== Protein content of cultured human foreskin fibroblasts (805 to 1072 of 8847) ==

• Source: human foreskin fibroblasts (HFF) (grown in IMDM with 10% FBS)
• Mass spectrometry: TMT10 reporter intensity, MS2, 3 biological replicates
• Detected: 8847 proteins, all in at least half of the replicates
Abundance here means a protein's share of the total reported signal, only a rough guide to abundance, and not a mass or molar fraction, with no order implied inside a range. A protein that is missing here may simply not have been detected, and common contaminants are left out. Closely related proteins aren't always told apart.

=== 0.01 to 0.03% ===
ABCC1 (Multidrug resistance-associated protein 1); ABCF3 (ATP-binding cassette sub-family F member 3); ACSL3 (Fatty acid CoA ligase Acsl3); ACSL4 (Long-chain-fatty-acid--CoA ligase 4); ADK (Adenosine kinase); ADSS2 (Adenylosuccinate synthetase isozyme 2); AFDN (Afadin); AFG2A (ATPase family gene 2 protein homolog A); AHCTF1 (Protein ELYS); AHSA1 (Activator of 90 kDa heat shock protein ATPase homolog 1); AKAP13 (A-kinase anchor protein 13); AKR1A1 (Aldo-keto reductase family 1 member A1); AKR1C1 (Aldo-keto reductase family 1 member C1); ANXA7 (Annexin A7); AP1M1 (AP-1 complex subunit mu-1); API5 (Apoptosis inhibitor 5); APMAP (Adipocyte plasma membrane-associated protein); ARF1 (ADP-ribosylation factor 1); ARHGAP18 (Rho GTPase-activating protein 18); ARID1A (AT-rich interactive domain-containing protein 1A); ARPC4 (Actin-related protein 2/3 complex subunit 4); ASS1 (Argininosuccinate synthase); ATP13A1 (Endoplasmic reticulum transmembrane helix translocase); ATP2B1 (Plasma membrane calcium-transporting ATPase 1); ATP6V1C1 (V-type proton ATPase subunit C 1); ATXN2 (Ataxin 2).
BAG2 (BAG family molecular chaperone regulator 2); BICD2 (Protein bicaudal D homolog 2); BIRC6 (Dual E2 ubiquitin-conjugating enzyme/E3 ubiquitin-protein ligase BIRC6); BOD1L1 (Biorientation of chromosomes in cell division protein 1-like 1); BTF3 (Transcription factor BTF3); BZW2 (eIF5-mimic protein 1); CAP2 (Adenylyl cyclase-associated protein 2); CAPNS1 (Calpain small subunit 1); CCAR1 (Cell division cycle and apoptosis regulator protein 1); CCDC6 (Coiled-coil domain-containing protein 6); CD248 (Endosialin); CD2AP (CD2-associated protein); CDH2 (Cadherin-2); CDV3 (Protein CDV3 homolog); CGN (Cingulin); CIT (Citron Rho-interacting kinase); CLASP1 (CLIP-associating protein 1); CLINT1 (Clathrin interactor 1); CLTA (Clathrin light chain A); CLUH (Clustered mitochondria protein homolog); COL3A1 (Collagen alpha-1(III) chain); COLGALT1 (Procollagen galactosyltransferase 1); COPS2 (COP9 signalosome complex subunit 2); CORO1B (Coronin-1B); CPD (Carboxypeptidase D); CPSF1 (Cleavage and polyadenylation specificity factor subunit 1).
CPT1A (Carnitine O-palmitoyltransferase 1, liver isoform); CRTAP (Cartilage-associated protein); CS (Citrate synthase, mitochondrial); CUL3 (Cullin-3); CUL5 (Cullin-5); DCTN4 (Dynactin subunit 4); DDX18 (ATP-dependent RNA helicase DDX18); DDX23 (Probable ATP-dependent RNA helicase DDX23); DDX27 (Probable ATP-dependent RNA helicase DDX27); DDX39A (ATP-dependent RNA helicase DDX39A); DDX54 (ATP-dependent RNA helicase DDX54); DECR1 (2,4-dienoyl-CoA reductase [(3E)-enoyl-CoA-producing], mitochondrial); DHX30 (ATP-dependent RNA helicase DHX30); DIDO1 (Death-inducer obliterator 1); DIS3 (Exosome complex exonuclease RRP44); DLD (Dihydrolipoyl dehydrogenase, mitochondrial); DNAJB11 (DnaJ homolog subfamily B member 11); DOCK10 (Dedicator of cytokinesis protein 10); DSTN (Destrin); DYNC1LI2 (Cytoplasmic dynein 1 light intermediate chain 2); EIF3D (Eukaryotic translation initiation factor 3 subunit D); EIF3G (Eukaryotic translation initiation factor 3 subunit G); EIF3M (Eukaryotic translation initiation factor 3 subunit M); ERGIC1 (Endoplasmic reticulum-Golgi intermediate compartment protein 1); ERO1A (ERO1-like protein alpha); ERP44 (Endoplasmic reticulum resident protein 44).
ETF1 (Eukaryotic peptide chain release factor subunit 1); ETFA (Electron transfer flavoprotein subunit alpha, mitochondrial); EXOC2 (Exocyst complex component 2); EXOSC10 (Exosome complex component 10); FABP5 (Fatty acid-binding protein 5); FARP1 (FERM, ARHGEF and pleckstrin domain-containing protein 1); FAT1 (Protocadherin Fat 1); FBN2 (Fibrillin-2); FKBP9 (Peptidyl-prolyl cis-trans isomerase FKBP9); FLOT1 (Flotillin-1); FNDC3B (Fibronectin type III domain-containing protein 3B); GBE1 (1,4-alpha-glucan-branching enzyme); GDI1 (Rab GDP dissociation inhibitor alpha); GIGYF2 (GRB10-interacting GYF protein 2); GLOD4; GLS (Glutaminase kidney isoform, mitochondrial); GNL3 (Guanine nucleotide-binding protein-like 3); GOLGA5 (Golgin subfamily A member 5); GOPC (Golgi-associated PDZ and coiled-coil motif-containing protein); GPC1 (Glypican-1); GRIPAP1 (GRIP1-associated protein 1); GRPEL1 (GrpE protein homolog 1, mitochondrial); GSN (Gelsolin); GTF3C1 (General transcription factor 3C polypeptide 1); GTPBP4 (GTP-binding protein 4); H2AX (Histone H2AX).
H3-3A/H3-5 (Histone H3.3); HBS1L (HBS1-like protein); HCFC1 (Host cell factor 1); HDAC2 (Histone deacetylase 2); HGS (Hepatocyte growth factor-regulated tyrosine kinase substrate); HNRNPD (Heterogeneous nuclear ribonucleoprotein D0); HNRNPUL2 (Heterogeneous nuclear ribonucleoprotein U-like protein 2); HSPA2 (Heat shock-related 70 kDa protein 2); IDE (Insulin-degrading enzyme); IGF2BP3 (Insulin-like growth factor 2 mRNA-binding protein 3); ILF2 (Interleukin enhancer-binding factor 2); IMPDH2 (Inosine-5'-monophosphate dehydrogenase 2); IQGAP3 (Ras GTPase-activating-like protein IQGAP3); ITGA3 (Integrin alpha-3); ITGA5 (Integrin alpha-5); KDM3B (Lysine-specific demethylase 3B); KHDRBS1 (KH domain-containing, RNA-binding, signal transduction-associated protein 1); KIF4A (Chromosome-associated kinesin KIF4A); KPNA4 (Importin subunit alpha-3); LAMA5 (Laminin subunit alpha-5); LAMB2 (Laminin subunit beta-2); LGALS3 (Galectin-3); LMAN1 (Protein ERGIC-53); LRP2 (Low-density lipoprotein receptor-related protein 2); LRPAP1 (Alpha-2-macroglobulin receptor-associated protein); LRRC15 (Leucine-rich repeat-containing protein 15).
LRRC47 (Leucine-rich repeat-containing protein 47); MAGED2 (Melanoma-associated antigen D2); MAN2A1 (Alpha-mannosidase 2); MAP2K1 (Dual specificity mitogen-activated protein kinase kinase 1); MAPKAPK2 (MAP kinase-activated protein kinase 2); MAPRE1 (Microtubule-associated protein RP/EB family member 1); MCM4 (DNA replication licensing factor MCM4); MMP14 (Matrix metalloproteinase-14); MPDZ (Multiple PDZ domain protein); MRC2 (C-type mannose receptor 2); MT1X (Metallothionein-1X); MTA2 (Metastasis-associated protein MTA2); MYH14 (Myosin-14); MYO1E (Unconventional myosin-Ie); NAMPT (Nicotinamide phosphoribosyltransferase); NAT10 (RNA cytidine acetyltransferase); NEMF (Ribosome quality control complex subunit NEMF); NLN (Neurolysin, mitochondrial); NLRP2 (NACHT, LRR and PYD domains-containing protein 2); NUCB1 (Nucleobindin-1); NUDCD1 (NudC domain-containing protein 1); NUP133 (Nuclear pore complex protein Nup133); PABPC4 (Polyadenylate-binding protein 4); PARP4 (Protein mono-ADP-ribosyltransferase PARP4); PARVA (Alpha-parvin); PBRM1 (Protein polybromo-1).
PCNA (Proliferating cell nuclear antigen); PCYOX1 (Prenylcysteine oxidase 1); PEBP1 (Phosphatidylethanolamine-binding protein 1); PFKM (ATP-dependent 6-phosphofructokinase, muscle type); PGM2 (Phosphopentomutase); PICALM (Phosphatidylinositol-binding clathrin assembly protein); PIK3C2A (Phosphatidylinositol 4-phosphate 3-kinase C2 domain-containing subunit alpha); PLCG1 (1-phosphatidylinositol 4,5-bisphosphate phosphodiesterase gamma-1); PLOD2 (Procollagen-lysine,2-oxoglutarate 5-dioxygenase 2); PLXNB2 (Plexin-B2); PNN (Pinin); PNP (Purine nucleoside phosphorylase); POLR1A (DNA-directed RNA polymerase I subunit RPA1); PPA1 (Inorganic pyrophosphatase); PPP1R18 (Phostensin); PPP1R7 (Protein phosphatase 1 regulatory subunit 7); PPP2R2A (Serine/threonine-protein phosphatase 2A 55 kDa regulatory subunit B alpha isoform); PPP2R5D (Serine/threonine-protein phosphatase 2A 56 kDa regulatory subunit delta isoform); PPP5C (Serine/threonine-protein phosphatase 5); PRDX3 (Thioredoxin-dependent peroxide reductase, mitochondrial); PRPF40A (Pre-mRNA-processing factor 40 homolog A); PSMA3 (Proteasome subunit alpha type-3); PSMA4 (Proteasome subunit alpha type-4); PSMA5 (Proteasome subunit alpha type-5); PSMA7 (Proteasome subunit alpha type-7); PSMD12 (26S proteasome non-ATPase regulatory subunit 12).
PSMD13 (26S proteasome non-ATPase regulatory subunit 13); PSMD6 (26S proteasome non-ATPase regulatory subunit 6); PSME1 (Proteasome activator complex subunit 1); PTPN11 (Tyrosine-protein phosphatase non-receptor type 11); PUF60 (Poly(U)-binding-splicing factor PUF60); PXDN (Peroxidasin homolog); PXN (Paxillin); RAB2A (Ras-related protein Rab-2A); RAB5C (Ras-related protein Rab-5C); RAB6A (Ras-related protein Rab-6A); RABEP1 (Rab GTPase-binding effector protein 1); RAP1B/RAP1BL (Ras-related protein Rap-1b); RBM14 (RNA-binding protein 14); RBM25 (RNA-binding protein 25); RBM28 (RNA-binding protein 28); RCC2 (Protein RCC2); RPA1 (Replication protein A 70 kDa DNA-binding subunit); RPL13 (Large ribosomal subunit protein eL13); RPL15 (Large ribosomal subunit protein eL15); RPL18 (Large ribosomal subunit protein eL18); RPL26 (Large ribosomal subunit protein uL24); RPL32 (Large ribosomal subunit protein eL32); RPLP2 (Large ribosomal subunit protein P2); RPS12 (Small ribosomal subunit protein eS12); RPS20 (Small ribosomal subunit protein uS10); RPS21 (Small ribosomal subunit protein eS21).
RPS24 (Small ribosomal subunit protein eS24); RPS7 (Small ribosomal subunit protein eS7); RRP1B (Ribosomal RNA processing protein 1 homolog B); RSL1D1 (Ribosomal L1 domain-containing protein 1); RUFY1 (RUN and FYVE domain-containing protein 1); RUVBL1 (RuvB-like 1); S100A10 (Protein S100-A10); S100A4 (Protein S100-A4); SAMM50 (Sorting and assembly machinery component 50 homolog); SART1 (U4/U6.U5 tri-snRNP-associated protein 1); SCRN1 (Secernin-1); SDF4 (45 kDa calcium-binding protein); SDHA (Succinate dehydrogenase [ubiquinone] flavoprotein subunit, mitochondrial); SDHB (Succinate dehydrogenase [ubiquinone] iron-sulfur subunit, mitochondrial); SEC16A (Protein transport protein Sec16A); SEC61A1 (Protein transport protein Sec61 subunit alpha isoform 1); SEC63 (Translocation protein SEC63 homolog); SEL1L (Protein sel-1 homolog 1); SEMA7A (Semaphorin-7A); SERPINB8 (Serpin B8); SERPINE2 (Glia-derived nexin); SLTM (SAFB-like transcription modulator); SNX2 (Sorting nexin-2); SNX5 (Sorting nexin-5); SNX6 (Sorting nexin-6); SNX9 (Sorting nexin-9).
ST13/ST13P4/ST13P5 (Hsc70-interacting protein); STAM (Signal transducing adapter molecule 1); STT3B (Dolichyl-diphosphooligosaccharide--protein glycosyltransferase subunit STT3B); STXBP3 (Syntaxin-binding protein 3); SUCLA2 (Succinate--CoA ligase [ADP-forming] subunit beta, mitochondrial); SUPT5H (Transcription elongation factor SPT5); SUPT6H (Transcription elongation factor SPT6); SYMPK (Symplekin); TCERG1 (Transcription elongation regulator 1); TIMM44 (Mitochondrial import inner membrane translocase subunit TIM44); TM9SF3 (Transmembrane 9 superfamily member 3); TMF1 (TATA element modulatory factor); TMX3 (Protein disulfide-isomerase TMX3); TNS1 (Tensin-1); TOMM70 (Mitochondrial import receptor subunit TOM70); TOR1AIP1 (Torsin-1A-interacting protein 1); TRIM25 (E3 ubiquitin/ISG15 ligase TRIM25); TSNAX (Translin-associated protein X); TXLNA (Alpha-taxilin); UBA2 (SUMO-activating enzyme subunit 2); UBASH3B (Ubiquitin-associated and SH3 domain-containing protein B); UBR5 (E3 ubiquitin-protein ligase UBR5); UQCRC2 (Cytochrome b-c1 complex subunit 2, mitochondrial); UTP14A (U3 small nucleolar RNA-associated protein 14 homolog A); VAPA (Vesicle-associated membrane protein-associated protein A); VASP (Vasodilator-stimulated phosphoprotein).
WASHC4 (WASH complex subunit 4); WDHD1 (WD repeat and HMG-box DNA-binding protein 1); XPNPEP1 (Xaa-Pro aminopeptidase 1); XPO7 (Exportin-7); XRN2 (5'-3' exoribonuclease 2); YLPM1 (YLP motif-containing protein 1); YTHDF2 (YTH domain-containing family protein 2); ZFR (Zinc finger RNA-binding protein).